# Chlorocebus sabaeus Eukaryotic translation initiation factor 2B subunit delta (EIF2B4)

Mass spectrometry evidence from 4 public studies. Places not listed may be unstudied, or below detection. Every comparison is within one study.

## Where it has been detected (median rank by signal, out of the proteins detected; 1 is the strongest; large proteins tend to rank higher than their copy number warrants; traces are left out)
- COS-7 cells [rank 1300 of 7900 (1 study)]
- Vero E6 cells (Chlorocebus sabaeus with Severe acute respiratory syndrome coronavirus 2) [rank 2100 of 4400 (3 studies, 1300 to 4000)]
- Vero E6 cells [rank 4100 of 6100 (1 study)]